**DNA repair protein XRCC1 (Xrcc1), Rattus norvegicus [Q9ESZ0]**

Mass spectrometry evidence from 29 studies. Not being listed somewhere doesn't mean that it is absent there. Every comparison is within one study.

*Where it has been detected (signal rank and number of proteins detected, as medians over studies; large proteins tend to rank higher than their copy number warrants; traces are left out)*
  oligodendrocyte precursor cells	no. 1100 of 3400 (1 study)
  heart primordium	no. 2000 of 7200 (1 study)
  primitive heart tube	no. 2400 of 7100 (1 study)
  NR8383 cells	no. 2300 of 6000 (1 study)
  R28 cells	no. 2100 of 4200 (1 study)
  INS-1 832/13 cells	no. 1900 of 3200 (1 study)
  spermatids	no. 2200 of 4200 (1 study)
  thymus	no. 2200 of 3800 (1 study)
  testis	no. 1900 of 2900 (3 studies, 1900 to 2000)
  liver	no. 2700 of 5200 (2 studies, 2000 to 3400)
  atrial cardiomyocytes	no. 2500 of 4400 (1 study)
  spermatocytes	no. 2500 of 4300 (1 study)
  cardiomyocytes	no. 2800 of 5500 (1 study)
  Sertoli cells	no. 2500 of 4400 (1 study)
  kidney	no. 3300 of 7300 (3 studies, 2400 to 5300)
  submandibular gland	no. 2800 of 4700 (1 study)
  spinal cord	no. 3300 of 6700 (2 studies, 2700 to 4000)
  INS-1 cells	no. 3000 of 5000 (1 study)
  heart	no. 3500 of 6700 (1 study)
  bone marrow mesenchymal stromal cells	no. 4000 of 7300 (1 study)
  INS-1E cells	no. 4700 of 10000 (1 study)
  cortical neurons	no. 3300 of 4700 (1 study)
  lung	no. 4200 of 7600 (2 studies, 3300 to 5100)
  cultured neuronal cells	no. 4100 of 6300 (1 study)
  neurointermediate lobe of pituitary	no. 4400 of 7000 (1 study)

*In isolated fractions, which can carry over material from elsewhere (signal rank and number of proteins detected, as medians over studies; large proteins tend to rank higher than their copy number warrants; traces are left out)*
  INS-1E cells, membranes	no. 2200 of 9300 (1 study)

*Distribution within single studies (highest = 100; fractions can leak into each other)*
  testis 100, kidney 40, lung 40
  fractions of INS-1E cells: membranes 100, whole 31, nucleus 19, cytoplasm 6

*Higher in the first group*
  membrane-enriched fraction of rat L6 myoblast cell line differentiated into myotubes | 3 days of differentiation vs undifferentiated myoblasts | 1.4x (n=3)
  membrane-enriched fraction of rat L6 myoblast cell line differentiated into myotubes | 7-day myotubes vs undifferentiated myoblasts | 1.4x (n=3)

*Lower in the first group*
  angiotumoroids of primary rat breast tumor cells co-cultured with adipose-derived microvascular fragments in low-attachment culture vs spheroids of rat adipose-derived microvascular fragments grown in low-attachment culture | angiotumoroid (tumor cells plus microvascular fragments) vs microvascular fragment spheroid | 2x (n=4)

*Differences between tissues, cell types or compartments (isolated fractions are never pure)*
  Rattus norvegicus INS-1E cells | cytoplasm vs total lysate | 8.5x lower (n=3)
  Rattus norvegicus INS-1E cells | membrane fraction vs total lysate | 2.7x higher (n=3)
  Rattus norvegicus INS-1E cells | nucleus vs total lysate | 1.7x lower (n=3)
  Rattus norvegicus | testis vs kidney | 2.6x higher (n=4)

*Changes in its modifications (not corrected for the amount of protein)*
  T452 phosphorylation (Q9ESZ0): kidney of Wistar rats | cyclosporine A (3 days) vs saline vehicle | 1.3x higher (n=4)